**Arabidopsis thaliana Multiple organellar RNA editing factor 2, chloroplastic (MORF2)**

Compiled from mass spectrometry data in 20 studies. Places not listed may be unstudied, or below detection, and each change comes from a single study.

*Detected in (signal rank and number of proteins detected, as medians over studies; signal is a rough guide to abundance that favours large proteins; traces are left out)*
- leaf: rank 1000 of 2800 (3 studies, 990 to 1900)
- whole plant: rank 1700 of 7700 (2 studies, 1000 to 2500)
- seedling: rank 1700 of 3500 (10 studies, middle half 1300 to 2300)
- mature pollen: rank 1900 of 3700 (1 study)
- leaf epidermis (Arabidopsis thaliana with Fusarium graminearum): rank 2100 of 3600 (1 study)
- leaf epidermis: rank 2100 of 3700 (1 study)
- shoot: rank 2200 of 3800 (2 studies, 1900 to 2400)

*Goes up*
- clpc1 mutant vs wild type, in seedlings of Arabidopsis thaliana Col-0: 2.1× (n=3)

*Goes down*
- lincomycin vs untreated, in gun1-102 mutant, in 6-day-old Arabidopsis thaliana gun1-102 mutant seedlings: 2× (n=3)
- nitrogen starvation vs control with nitrogen, in Arabidopsis thaliana Col-0 plants: 2.5× (n=4)
- carbon starvation vs control with carbon, in atg5 knockout, in Arabidopsis thaliana plants: 3× (n=4)
- nitrogen starvation vs control with nitrogen, in atg5 knockout, in Arabidopsis thaliana plants: 3.1× (n=4)
- carbon starvation vs control with carbon, in atg7 knockout, in Arabidopsis thaliana plants: 1.6× (n=4); this study has 2 more such comparisons

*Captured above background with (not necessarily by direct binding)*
- SPL-GFP anti-GFP pull-down vs input, in anti-GFP pull-downs from nuclear extracts of induced inflorescences of Arabidopsis thaliana pSPL:SPL-GFP pAP1:AP1-GR ap1 cal plants at 9 days after induction vs nuclear extracts of induced inflorescences of Arabidopsis thaliana pSPL:SPL-GFP pAP1:AP1-GR ap1 cal plants at 9 days after induction: 4.8× (n=4)